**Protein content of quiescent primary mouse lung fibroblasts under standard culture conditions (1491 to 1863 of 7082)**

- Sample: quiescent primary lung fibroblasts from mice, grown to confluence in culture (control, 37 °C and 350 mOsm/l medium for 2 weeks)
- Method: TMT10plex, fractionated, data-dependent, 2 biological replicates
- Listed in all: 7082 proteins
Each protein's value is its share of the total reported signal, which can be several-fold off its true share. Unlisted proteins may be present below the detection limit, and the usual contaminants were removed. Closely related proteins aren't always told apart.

rank	gene	abundance (%)
1491	Eif2d	0.015
1492	Gba1	0.015
1493	Jup	0.015
1494	Scrn3	0.015
1495	Gpx4	0.015
1496	Podxl	0.015
1497	Ttc1	0.015
1498	Mtx2	0.015
1499	Cd109	0.015
1500	Kpna1	0.015
1501	Rpl32	0.015
1502	Tor1b	0.015
1503	Stxbp2	0.015
1504	Washc5	0.015
1505	Exoc7	0.015
1506	Arl6ip5	0.015
1507	Cmtr1	0.015
1508	Casp8	0.015
1509	Slit2	0.015
1510	F11r	0.015
1511	Abcf2	0.015
1512	Safb	0.015
1513	Itpa	0.015
1514	Tns3	0.015
1515	Cox5b	0.015
1516	Ces2g	0.015
1517	Sf3b6	0.015
1518	Pla2g15	0.015
1519	Golim4	0.015
1520	Plcg1	0.015
1521	Ppm1b	0.015
1522	Ptx3	0.015
1523	Ak2	0.015
1524	Col4a1	0.015
1525	Soat1	0.015
1526	Manba	0.015
1527	Cemip	0.015
1528	Alcam	0.015
1529	Cyp20a1	0.015
1530	Tmed2	0.015
1531	Apex1	0.015
1532	Sorbs1	0.015
1533	Flot2	0.015
1534	Cpz	0.015
1535	Hip1	0.015
1536	Dazap1	0.015
1537	Mapk8ip3	0.015
1538	Rab3gap2	0.015
1539	Cgn	0.015
1540	Hnrnpul1	0.015
1541	Prpf4	0.015
1542	Myg1	0.015
1543	Nudcd1	0.015
1544	Ndufv3	0.015
1545	Tiprl	0.015
1546	Rps8	0.015
1547	Gpx7	0.015
1548	Ahnak2	0.015
1549	Ogt	0.015
1550	Dnaja3	0.015
1551	Arfgap1	0.015
1552	Vcan	0.015
1553	Papss1	0.015
1554	Spcs2	0.015
1555	Scyl1	0.015
1556	Itga3	0.015
1557	Snap23	0.015
1558	Eps15	0.015
1559	Fbxo2	0.015
1560	Megf6	0.015
1561	Carm1	0.015
1562	Nufip2	0.015
1563	Plin3	0.015
1564	Rpl22	0.015
1565	Atp2b1	0.015
1566	Ap1m1	0.015
1567	Pigs	0.015
1568	Cab39	0.015
1569	Hspa13	0.015
1570	Rigi	0.015
1571	Wwc2	0.015
1572	Thumpd1	0.015
1573	Ston1	0.015
1574	Copg2	0.015
1575	Fhip2a	0.015
1576	Nedd4l	0.015
1577	Tbl1x	0.015
1578	Coro1b	0.014
1579	Hp1bp3	0.014
1580	Ssbp1	0.014
1581	Arl3	0.014
1582	Rb1cc1	0.014
1583	Nek9	0.014
1584	Stbd1	0.014
1585	Srsf7	0.014
1586	Eif4e	0.014
1587	Itga1	0.014
1588	Tsg101	0.014
1589	Eif3i	0.014
1590	QNG1	0.014
1591	Tmed7	0.014
1592	Hnrnpdl	0.014
1593	Hnrnpll	0.014
1594	Prune1	0.014
1595	Slc25a1	0.014
1596	Jagn1	0.014
1597	Hbs1l	0.014
1598	Tbc1d8b	0.014
1599	Pdlim4	0.014
1600	Rbm26	0.014
1601	Myo1d	0.014
1602	Cox4i1	0.014
1603	Snrpa	0.014
1604	Dhrs4	0.014
1605	Pmm2	0.014
1606	Crtap	0.014
1607	Loxl1	0.014
1608	Rabgap1	0.014
1609	Rap1a	0.014
1610	Crot	0.014
1611	Mri1	0.014
1612	Smg1	0.014
1613	Gnb1	0.014
1614	Skic2	0.014
1615	Trim25	0.014
1616	Nbas	0.014
1617	Bpnt1	0.014
1618	Ndufa9	0.014
1619	Mta2	0.014
1620	Ogn	0.014
1621	Tuba4a	0.014
1622	Dnajc8	0.014
1623	Golph3	0.014
1624	Eci1	0.014
1625	Mycbp	0.014
1626	Tubb2a	0.014
1627	Rabep1	0.014
1628	Gpt2	0.014
1629	Itsn2	0.014
1630	Snx4	0.014
1631	Sntb2	0.014
1632	Lbr	0.014
1633	Ubxn7	0.014
1634	Gstm5	0.014
1635	Gns	0.014
1636	Btf3l4	0.014
1637	Casp6	0.014
1638	Gps1	0.014
1639	Snu13	0.014
1640	Stim1	0.014
1641	Hibch	0.014
1642	Slc7a1	0.014
1643	Pik3c2a	0.014
1644	Epn1	0.014
1645	Akt1	0.014
1646	Bcas2	0.014
1647	Pak1	0.014
1648	Chordc1	0.014
1649	Blvra	0.014
1650	Cpq	0.014
1651	Exoc6b	0.014
1652	Npc2	0.014
1653	Gemin5	0.014
1654	Macroh2a1	0.014
1655	Grb10	0.014
1656	Tfam	0.014
1657	Piezo1	0.014
1658	Klc3	0.014
1659	Fkbp5	0.014
1660	Wdr44	0.014
1661	Map1s	0.014
1662	RtcA	0.014
1663	Pabpn1	0.014
1664	Q8C3W1	0.014
1665	Tpd52l2	0.014
1666	Lrrc47	0.014
1667	Ppp1r12c	0.014
1668	Atp1b3	0.014
1669	Sympk	0.014
1670	Cpsf3	0.014
1671	2900026A02Rik	0.013
1672	Scel	0.013
1673	Pycr1	0.013
1674	Gpc4	0.013
1675	Rps21	0.013
1676	Stk26	0.013
1677	Gpc1	0.013
1678	Idh3g	0.013
1679	Msh2	0.013
1680	Rps25	0.013
1681	Luc7l2	0.013
1682	Gclm	0.013
1683	Cav1	0.013
1684	Thrap3	0.013
1685	Lsm2	0.013
1686	Mat2b	0.013
1687	Xrcc6	0.013
1688	Tgfbi	0.013
1689	Taok1	0.013
1690	Mtrex	0.013
1691	Msln	0.013
1692	Fdxr	0.013
1693	Pvr	0.013
1694	Cst3	0.013
1695	Igf2bp2	0.013
1696	Wbp11	0.013
1697	Hdac2	0.013
1698	Vps26b	0.013
1699	Gapvd1	0.013
1700	Xpot	0.013
1701	Selenom	0.013
1702	Ndufv2	0.013
1703	Cdk5rap3	0.013
1704	Emc2	0.013
1705	Psph	0.013
1706	H2-K1	0.013
1707	Htt	0.013
1708	Cstf3	0.013
1709	Tcea1	0.013
1710	Naprt	0.013
1711	Arhgap10	0.013
1712	Tfpi	0.013
1713	Ccny	0.013
1714	Exoc3	0.013
1715	Npnt	0.013
1716	Nub1	0.013
1717	Map4k5	0.013
1718	Umps	0.013
1719	Tra2b	0.013
1720	Spats2	0.013
1721	Alg2	0.013
1722	Mroh1	0.013
1723	Cmas	0.013
1724	Cand2	0.013
1725	Mbnl2	0.013
1726	Actr1b	0.013
1727	Aif1l	0.013
1728	Tuba1c	0.013
1729	Vps26a	0.013
1730	Fkbp2	0.013
1731	Pdk1	0.013
1732	Ccdc22	0.013
1733	Rps27a	0.013
1734	Kdm3b	0.013
1735	Gna11	0.013
1736	Clip2	0.013
1737	Ndufab1	0.013
1738	Gar1	0.013
1739	Xrn1	0.013
1740	Snx12	0.013
1741	Smarca4	0.013
1742	Tubgcp2	0.013
1743	Ppp5c	0.013
1744	Strn	0.013
1745	Metap1	0.013
1746	C1ra/C1rb	0.013
1747	Ddi2	0.013
1748	Pepd	0.013
1749	Dynlrb1	0.013
1750	Gmpr	0.013
1751	Nck1	0.013
1752	Snrnp40	0.013
1753	Tmx1	0.013
1754	Tcof1	0.013
1755	Pik3c3	0.013
1756	Hm13	0.013
1757	Eif2b1	0.013
1758	Micall2	0.013
1759	Ubr2	0.013
1760	Galnt2	0.013
1761	Asrgl1	0.013
1762	Rad50	0.013
1763	Ptprs	0.013
1764	Ehbp1l1	0.013
1765	Stub1	0.013
1766	Sun1	0.013
1767	Apip	0.013
1768	Ndufs2	0.013
1769	Atp5mg	0.013
1770	Rpa1	0.013
1771	Epha2	0.013
1772	Ufm1	0.013
1773	Nutf2	0.013
1774	Iah1	0.013
1775	Hpcal1/Hpca	0.013
1776	Kif3b	0.013
1777	Cdh2	0.013
1778	Ctbp2	0.013
1779	Washc2	0.013
1780	Pdk3	0.013
1781	Washc4	0.013
1782	Sec61a1	0.013
1783	Sub1	0.013
1784	Arhgap17	0.013
1785	Wdr5	0.013
1786	Col6a1	0.013
1787	Fam234a	0.013
1788	Akap5	0.013
1789	Pxk	0.013
1790	Ppp3ca	0.013
1791	Ufsp2	0.013
1792	Alg5	0.013
1793	G3bp2	0.013
1794	Fah	0.012
1795	Fnbp1l	0.012
1796	Wasl	0.012
1797	Kras	0.012
1798	Rab10	0.012
1799	Rab5c	0.012
1800	Cnpy4	0.012
1801	Golga5	0.012
1802	Cog5	0.012
1803	Pxdn	0.012
1804	Arf4	0.012
1805	Hmgcs1	0.012
1806	Anapc1	0.012
1807	Poglut2	0.012
1808	Efl1	0.012
1809	Memo1	0.012
1810	Cyc1	0.012
1811	Rab3gap1	0.012
1812	Dpysl5	0.012
1813	Kif1b	0.012
1814	Gls	0.012
1815	Ltbp2	0.012
1816	Fmn1	0.012
1817	Igsf3	0.012
1818	Tmx3	0.012
1819	Lss	0.012
1820	Trip12	0.012
1821	Gnpnat1	0.012
1822	Anpep	0.012
1823	Eefsec	0.012
1824	Nrdc	0.012
1825	Emilin1	0.012
1826	Clta	0.012
1827	Rheb	0.012
1828	Slc16a3	0.012
1829	Nxf1	0.012
1830	Chp1	0.012
1831	Pcca	0.012
1832	Nup188	0.012
1833	Cdc16	0.012
1834	Stam2	0.012
1835	Rps28	0.012
1836	Fndc3b	0.012
1837	Slc25a13	0.012
1838	Efemp1	0.012
1839	Nasp	0.012
1840	Aldh3a1	0.012
1841	Usp8	0.012
1842	Cpsf6	0.012
1843	Bphl	0.012
1844	Dnajc2	0.012
1845	Thoc2	0.012
1846	Atp6v0a1	0.012
1847	Mthfd2	0.012
1848	Exoc4	0.012
1849	Rpl8	0.012
1850	Gnl3	0.012
1851	Hsd17b11	0.012
1852	Ppp1r18	0.012
1853	Dpm1	0.012
1854	Ubtf	0.012
1855	Blmh	0.012
1856	Rae1	0.012
1857	Rhog	0.012
1858	Cherp	0.012
1859	Bzw2	0.012
1860	Lrrc8a	0.012
1861	Osbpl2	0.012
1862	Dctn3	0.012
1863	Hspa14	0.012